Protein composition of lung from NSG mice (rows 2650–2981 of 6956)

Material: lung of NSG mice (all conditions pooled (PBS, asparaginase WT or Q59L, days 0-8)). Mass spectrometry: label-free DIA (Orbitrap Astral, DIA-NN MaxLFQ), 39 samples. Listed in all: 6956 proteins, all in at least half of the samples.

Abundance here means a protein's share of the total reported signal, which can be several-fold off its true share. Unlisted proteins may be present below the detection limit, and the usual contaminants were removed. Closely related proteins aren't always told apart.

symbol	description	share (ppm)
Bnip3l	BCL2/adenovirus E1B 19 kDa protein-interacting protein 3-like	48
Grk2	Beta-adrenergic receptor kinase 1	48
Dock2	Dedicator of cytokinesis protein 2	47
Dnah7c	Dynein axonemal heavy chain 7	47
Pard6b	Partitioning defective 6 homolog beta	47
Ate1	Arginyl-tRNA--protein transferase 1	47
Syne2	Nesprin-2	47
Dctn4	Dynactin subunit 4	47
Exoc8	Exocyst complex component 8	47
Drg2	Developmentally-regulated GTP-binding protein 2	47
Rad21	Double-strand-break repair protein rad21 homolog	47
Dnmt1	DNA (cytosine-5)-methyltransferase 1	47
She	SH2 domain-containing adapter protein E	47
Prmt5	Protein arginine N-methyltransferase 5	47
Igbp1	Immunoglobulin-binding protein 1	47
Tcerg1	Transcription elongation regulator 1	47
Iscu	Iron-sulfur cluster assembly enzyme ISCU	47
Pdcl3	Phosducin-like protein 3	47
Gusb	Beta-glucuronidase	47
Pepd	Xaa-Pro dipeptidase	47
Nfkb1	Nuclear factor NF-kappa-B p105 subunit	47
Ube2o	(E3-independent) E2 ubiquitin-conjugating enzyme UBE2O	47
Eps8	Epidermal growth factor receptor kinase substrate 8	47
Setd3	Actin-histidine N-methyltransferase	47
Paip1	Polyadenylate-binding protein-interacting protein 1	47
Mfsd10	Major facilitator superfamily domain-containing protein 10	47
Mavs	Mitochondrial antiviral-signaling protein	47
Cetn2	Centrin-2	47
Ptpn23	Tyrosine-protein phosphatase non-receptor type 23	47
Plcb4	1-phosphatidylinositol 4,5-bisphosphate phosphodiesterase	47
Aox3	Aldehyde oxidase 3	47
Atp9b	Probable phospholipid-transporting ATPase IIB	47
Phpt1	14 kDa phosphohistidine phosphatase	47
Rnase4	Ribonuclease 4	47
Ndufb7	NADH dehydrogenase [ubiquinone] 1 beta subcomplex subunit 7	47
Nedd4l	E3 ubiquitin-protein ligase NEDD4-like	47
Kctd10	BTB/POZ domain-containing adapter for CUL3-mediated RhoA degradation protein 3	47
Denr	Density-regulated protein	47
Ndufb4	NADH dehydrogenase [ubiquinone] 1 beta subcomplex subunit 4	47
Rnf114	E3 ubiquitin-protein ligase RNF114	47
Agps	Alkyldihydroxyacetonephosphate synthase, peroxisomal	46
Gmppa	Mannose-1-phosphate guanylyltransferase regulatory subunit alpha	46
Hspb7	Heat shock protein beta-7	46
Dennd1a	DENN domain-containing protein 1A	46
Strn	Striatin	46
Ogt	UDP-N-acetylglucosamine--peptide N-acetylglucosaminyltransferase 110 kDa subunit	46
Srl	Sarcalumenin	46
Snca	Alpha-synuclein	46
Dhfr	Dihydrofolate reductase	46
Metap1	Methionine aminopeptidase 1	46
Sun1	SUN domain-containing protein 1	46
Heatr6	HEAT repeat-containing protein 6	46
Rbm17	Splicing factor 45	46
Srgap2	SLIT-ROBO Rho GTPase-activating protein 2	46
Lrrfip2	Leucine-rich repeat flightless-interacting protein 2	46
Cfi	Complement factor I	46
Abr	Active breakpoint cluster region-related protein	46
Eps8l1	Epidermal growth factor receptor kinase substrate 8-like protein 1	46
Rgcc	Regulator of cell cycle RGCC	46
Snrnp40	U5 small nuclear ribonucleoprotein 40 kDa protein	46
Ncstn	Nicastrin	46
Mix23	Protein MIX23	46
Tfrc	Transferrin receptor protein 1	46
Tek	Angiopoietin-1 receptor	46
Uqcc3	Ubiquinol-cytochrome-c reductase complex assembly factor 3	46
Uckl1	Uridine-cytidine kinase-like 1	46
Trim25	E3 ubiquitin/ISG15 ligase TRIM25	46
Sdhc	Succinate dehydrogenase cytochrome b560 subunit, mitochondrial	46
Adh5	Alcohol dehydrogenase class-3	46
Psmf1	Proteasome inhibitor PI31 subunit	46
Csnk1d	Casein kinase I isoform delta	46
Mrpl12	Large ribosomal subunit protein bL12m	46
Golga3	Golgin subfamily A member 3	46
Zmpste24	CAAX prenyl protease 1 homolog	46
Coasy	Bifunctional coenzyme A synthase	46
Usp6nl	USP6 N-terminal-like protein	46
Thumpd1	THUMP domain-containing protein 1	46
Anxa9	Annexin A9	46
Atp11a	Phospholipid-transporting ATPase IH	46
Nrbp2	Nuclear receptor-binding protein 2	46
Hspa14	Heat shock 70 kDa protein 14	46
Nexn	Nexilin	46
Cnpy4	Protein canopy homolog 4	46
Uap1	UDP-N-acetylhexosamine pyrophosphorylase	46
Vps28	Vacuolar protein sorting-associated protein 28 homolog	46
Map2k6	Dual specificity mitogen-activated protein kinase kinase 6	46
Vps50	Syndetin	45
Prrc2c	Protein PRRC2C	45
Aif1	Allograft inflammatory factor 1	45
Grap	GRB2-related adapter protein	45
Lipe	Hormone-sensitive lipase	45
Ifit1	Antiviral innate immune response effector IFIT1	45
Ctsa	Lysosomal protective protein	45
Col6a5	Collagen alpha-5(VI) chain	45
Cert1	Ceramide transfer protein	45
Tmem63b	Mechanosensitive cation channel TMEM63B	45
Lactb2	Endoribonuclease LACTB2	45
Srrm2	Serine/arginine repetitive matrix protein 2	45
Prune1	Exopolyphosphatase PRUNE1	45
Ddrgk1	DDRGK domain-containing protein 1	45
Hs1bp3	HCLS1-binding protein 3	45
Polr2a	DNA-directed RNA polymerase II subunit RPB1	45
Marcksl1	MARCKS-related protein	45
Dera	Deoxyribose-phosphate aldolase	45
Idi1	Isopentenyl-diphosphate Delta-isomerase 1	45
Bub1b	Mitotic checkpoint serine/threonine-protein kinase BUB1 beta	45
Ces2g	Carboxylic ester hydrolase	45
Ncf1	Neutrophil cytosol factor 1	45
Reps1	RalBP1-associated Eps domain-containing protein 1	45
Mtmr1	Phosphatidylinositol-3-phosphate phosphatase MTMR1	45
Cdc5l	Cell division cycle 5-like protein	45
Dst	Dystonin	45
Lifr	Leukemia inhibitory factor receptor	45
Pdk3	[Pyruvate dehydrogenase (acetyl-transferring)] kinase isozyme 3, mitochondrial	45
Ufd1	Ubiquitin recognition factor in ER-associated degradation protein 1	45
Tiprl	TIP41-like protein	45
Guk1	Guanylate kinase	45
Tor3a	Torsin-3A	45
Dnttip2	Deoxynucleotidyltransferase terminal-interacting protein 2	45
Usp8	Ubiquitin carboxyl-terminal hydrolase 8	44
Acat3	Acetyl-Coenzyme A acetyltransferase 3	44
Cpsf1	Cleavage and polyadenylation specificity factor subunit 1	44
Safb	Scaffold attachment factor B1	44
Nae1	NEDD8-activating enzyme E1 regulatory subunit	44
Tmtc3	Protein O-mannosyl-transferase TMTC3	44
Dnajc9	DnaJ homolog subfamily C member 9	44
S100a4	Protein S100-A4	44
Lpgat1	Acyl-CoA:lysophosphatidylglycerol acyltransferase 1	44
Yif1b	Protein YIF1B	44
Parp9	Protein mono-ADP-ribosyltransferase PARP9	44
Cnot3	CCR4-NOT transcription complex subunit 3	44
Aldh1b1	Aldehyde dehydrogenase X, mitochondrial	44
Fam114a2	Protein FAM114A2	44
Hcls1	Hematopoietic lineage cell-specific protein	44
Kif2a	Kinesin-like protein KIF2A	44
Hmgn2	Non-histone chromosomal protein HMG-17	44
Snrpb2	U2 small nuclear ribonucleoprotein B''	44
C1qb	Complement C1q subcomponent subunit B	44
Arih1	E3 ubiquitin-protein ligase ARIH1	44
Tmem165	Putative divalent cation/proton antiporter TMEM165	44
Fth1	Ferritin heavy chain	44
Gne	Bifunctional UDP-N-acetylglucosamine 2-epimerase/N-acetylmannosamine kinase	44
Dyrk1a	Dual specificity tyrosine-phosphorylation-regulated kinase 1A	44
Necap1	Adaptin ear-binding coat-associated protein 1	44
Tbcel	Tubulin-specific chaperone cofactor E-like protein	44
Ltbp4	Latent-transforming growth factor beta-binding protein 4	44
Aarsd1	Alanyl-tRNA editing protein Aarsd1	44
Arid2	AT-rich interactive domain-containing protein 2	44
C8g	Complement component C8 gamma chain	44
Dhx29	ATP-dependent RNA helicase DHX29	44
Kyat1	Kynurenine--oxoglutarate transaminase 1	44
Scarb1	Scavenger receptor class B member 1	44
Plcg2	1-phosphatidylinositol 4,5-bisphosphate phosphodiesterase gamma-2	44
Col14a1	Collagen alpha-1(XIV) chain	44
Arg2	Arginase-2, mitochondrial	44
Ctps2	CTP synthase 2	43
Git2	ARF GTPase-activating protein GIT2	43
Pank4	4'-phosphopantetheine phosphatase	43
Q8C3W1	Uncharacterized protein C1orf198 homolog	43
Mbd2	Methyl-CpG-binding domain protein 2	43
Wdr13	WD repeat-containing protein 13	43
Igfals	Insulin-like growth factor-binding protein complex acid labile subunit	43
Stag1	Cohesin subunit SA-1	43
Pik3r1	Phosphatidylinositol 3-kinase regulatory subunit alpha	43
Bacc1	BPTF-associated chromatin complex component 1	43
Pard3	Partitioning defective 3 homolog	43
Dnajc16	DnaJ homolog subfamily C member 16	43
Usp47	Ubiquitin carboxyl-terminal hydrolase 47	43
Atad1	Outer mitochondrial transmembrane helix translocase	43
Naaa	N-acylethanolamine-hydrolyzing acid amidase	43
Aimp2	Aminoacyl tRNA synthase complex-interacting multifunctional protein 2	43
Phldb1	Pleckstrin homology-like domain family B member 1	43
Aspa	Aspartoacylase	43
Rtn2	Reticulon-2	43
Golga2	Golgin subfamily A member 2	43
Gatm	Glycine amidinotransferase, mitochondrial	43
Chordc1	Cysteine and histidine-rich domain-containing protein 1	43
Pcolce	Procollagen C-endopeptidase enhancer 1	43
Pex19	Peroxisomal biogenesis factor 19	43
Vps45	Vacuolar protein sorting-associated protein 45	43
Tacc1	Transforming acidic coiled-coil-containing protein 1	43
Ppp1r2	Protein phosphatase inhibitor 2	43
Thoc2	THO complex subunit 2	43
Psen1	Presenilin-1	43
Naa10	N-alpha-acetyltransferase 10	43
Plekhf2	Pleckstrin homology domain-containing family F member 2	43
Rab22a	Ras-related protein Rab-22A	43
Vbp1	Prefoldin subunit 3	43
Nup107	Nuclear pore complex protein Nup107	43
Rab13	Ras-related protein Rab-13	43
Apbb1ip	Amyloid beta A4 precursor protein-binding family B member 1-interacting protein	43
Agt	Angiotensinogen	43
Slc27a1	Long-chain fatty acid transport protein 1	43
Stag2	Cohesin subunit SA-2	42
Psmg3	Proteasome assembly chaperone 3	42
Armh3	Armadillo-like helical domain-containing protein 3	42
Csrp2	Cysteine and glycine-rich protein 2	42
Champ1	Chromosome alignment-maintaining phosphoprotein 1	42
Srsf5	Serine/arginine-rich splicing factor 5	42
Nos3	Nitric oxide synthase 3	42
Mat2b	Methionine adenosyltransferase 2 subunit beta	42
Eif2b3	Translation initiation factor eIF2B subunit gamma	42
Psat1	Phosphoserine aminotransferase	42
Gys1	Glycogen [starch] synthase, muscle	42
Pcyox1l	Prenylcysteine oxidase 1-like	42
Cdh11	Cadherin-11	42
Chmp6	Charged multivesicular body protein 6	42
Ube2z	Ubiquitin-conjugating enzyme E2 Z	42
Gaa	Lysosomal alpha-glucosidase	42
Tmem33	Transmembrane protein 33	42
Serpina10	Protein Z-dependent protease inhibitor	42
Bin2	Bridging integrator 2	42
Myo5b	Unconventional myosin-Vb	42
Nup54	Nuclear pore complex protein Nup54	42
Washc4	WASH complex subunit 4	42
Smap1	Stromal membrane-associated protein 1	42
Ppih	Peptidyl-prolyl cis-trans isomerase H	42
Rpl31	Large ribosomal subunit protein eL31	42
Vps18	Vacuolar protein sorting-associated protein 18 homolog	42
Spint2	Kunitz-type protease inhibitor 2	42
Pcmtd1	Protein-L-isoaspartate O-methyltransferase domain-containing protein 1	42
Bcl2l13	Bcl-2-like protein 13	42
Myorg	Myogenesis-regulating glycosidase	42
Ptpre	Receptor-type tyrosine-protein phosphatase epsilon	42
Mocs3	Adenylyltransferase and sulfurtransferase MOCS3	42
Pcnt	Pericentrin	42
Pla2g4a	Cytosolic phospholipase A2	42
Slc2a3	Solute carrier family 2, facilitated glucose transporter member 3	42
Tubg1	Tubulin gamma-1 chain	42
Ubqln1	Ubiquilin-1	42
Clns1a	Methylosome subunit pICln	42
Irf2bp2	Interferon regulatory factor 2-binding protein 2	42
Znf638	Zinc finger protein 638	42
Saa4	Serum amyloid A-4 protein	42
Os9	Protein OS-9	42
Rbm10	RNA-binding protein 10	42
Colec12	Collectin-12	42
Bag2	BAG family molecular chaperone regulator 2	42
Dynll2	Dynein light chain 2, cytoplasmic	42
Mab21l4	Protein mab-21-like 4	42
Slc1a4	Neutral amino acid transporter A	42
Alg1	Chitobiosyldiphosphodolichol beta-mannosyltransferase	42
Snta1	Alpha-1-syntrophin	42
Tes	Testin	42
Gtpbp4	GTP-binding protein 4	42
Alg2	Alpha-1,3/1,6-mannosyltransferase ALG2	42
Anks1a	Ankyrin repeat and SAM domain-containing protein 1A	41
Pdp1	[Pyruvate dehydrogenase [acetyl-transferring]]-phosphatase 1, mitochondrial	41
Ciapin1	Anamorsin	41
Appl2	DCC-interacting protein 13-beta	41
Efemp2	EGF-containing fibulin-like extracellular matrix protein 2	41
Dpp8	Dipeptidyl peptidase 8	41
Myg1	MYG1 exonuclease	41
Naa50	N-alpha-acetyltransferase 50	41
Nln	Neurolysin, mitochondrial	41
Hmgb3	High mobility group protein B3	41
Ppfia1	Ppfia1 protein	41
Adipoq	Adiponectin	41
Pitpnc1	Cytoplasmic phosphatidylinositol transfer protein 1	41
Limd1	LIM domain-containing protein 1	41
Ptp4a2	Protein tyrosine phosphatase type IVA 2	41
Itfg1	T-cell immunomodulatory protein	41
Wwp1	NEDD4-like E3 ubiquitin-protein ligase WWP1	41
Emc8	ER membrane protein complex subunit 8	41
Nme3	Nucleoside diphosphate kinase 3	41
Dnajc11	DnaJ homolog subfamily C member 11	41
Arap3	Arf-GAP with Rho-GAP domain, ANK repeat and PH domain-containing protein 3	41
Faf1	FAS-associated factor 1	41
Ppp1r11	E3 ubiquitin-protein ligase PPP1R11	41
Lmcd1	LIM and cysteine-rich domains protein 1	41
Scarf2	Scavenger receptor class F member 2	41
Frg1	Protein FRG1	41
Ripk1	Receptor-interacting serine/threonine-protein kinase 1	41
Cdk5rap3	CDK5 regulatory subunit-associated protein 3	41
Ppp5c	Serine/threonine-protein phosphatase 5	41
Pacsin3	Protein kinase C and casein kinase II substrate protein 3	41
Rrm1	Ribonucleoside-diphosphate reductase large subunit	41
Prpf4	U4/U6 small nuclear ribonucleoprotein Prp4	41
Atad3a	ATPase family AAA domain-containing protein 3A	41
Oxr1	Oxidation resistance protein 1	41
Dtx3l	E3 ubiquitin-protein ligase DTX3L	41
Cdc23	Cell division cycle protein 23 homolog	41
Rpl18a	Large ribosomal subunit protein eL20	41
Nup133	Nuclear pore complex protein Nup133	41
Ube2q1	Ubiquitin-conjugating enzyme E2 Q1	41
Slc14a1	Urea transporter 1	41
Pabpc4	Polyadenylate-binding protein	41
Slc27a3	Long-chain fatty acid transport protein 3	41
Ybx3	Y-box-binding protein 3	41
Washc2	WASH complex subunit 2	41
Cryzl1	Quinone oxidoreductase-like protein 1	41
Sytl4	Synaptotagmin-like protein 4	41
Prpsap2	Phosphoribosyl pyrophosphate synthase-associated protein 2	41
Pdlim4	PDZ and LIM domain protein 4	41
Brix1	Ribosome biogenesis protein BRX1 homolog	41
Abcb7	Iron-sulfur clusters transporter ABCB7, mitochondrial	41
Psme4	Proteasome activator complex subunit 4	41
Arfgap2	ADP-ribosylation factor GTPase-activating protein 2	41
Tm9sf3	Transmembrane 9 superfamily member 3	41
Smg1	Serine/threonine-protein kinase SMG1	41
Cd200	OX-2 membrane glycoprotein	41
Prorsd1	Prolyl-tRNA synthetase associated domain-containing protein 1	41
Acbd5	Acyl-CoA-binding domain-containing protein 5	41
Fuca1	Tissue alpha-L-fucosidase	41
Dgkh	Diacylglycerol kinase eta	40
Pik3r4	Phosphoinositide 3-kinase regulatory subunit 4	40
L2hgdh	L-2-hydroxyglutarate dehydrogenase, mitochondrial	40
Bcl7c	B-cell CLL/lymphoma 7 protein family member C	40
Fads3	Fatty acid desaturase 3	40
Prpf3	U4/U6 small nuclear ribonucleoprotein Prp3	40
Atp6ap1	V-type proton ATPase subunit S1	40
Osbpl9	Oxysterol-binding protein-related protein 9	40
Bmpr2	Bone morphogenetic protein receptor type-2	40
Zc3hav1	Zinc finger CCCH-type antiviral protein 1	40
Htatsf1	17S U2 SnRNP complex component HTATSF1	40
Lrrc40	Leucine-rich repeat-containing protein 40	40
Atp9a	Probable phospholipid-transporting ATPase IIA	40
Atp6v0c	V-type proton ATPase 16 kDa proteolipid subunit c	40
Rnmt	mRNA cap guanine-N(7) methyltransferase	40
Gpsm3	G-protein-signaling modulator 3	40
Pld3	5'-3' exonuclease PLD3	40
G3bp2	Ras GTPase-activating protein-binding protein 2	40
Rabep2	Rab GTPase-binding effector protein 2	40
Hyi	Putative hydroxypyruvate isomerase	40
Ston1	Stonin-1	40
Prpf40a	Pre-mRNA-processing factor 40 homolog A	40
Vps11	Vacuolar protein sorting-associated protein 11 homolog	40
Fas	Tumor necrosis factor receptor superfamily member 6	40
Scyl2	SCY1-like protein 2	40
P4ha1	Prolyl 4-hydroxylase subunit alpha-1	40
Mapk9	Mitogen-activated protein kinase 9	40
Pdgfra	Platelet-derived growth factor receptor alpha	40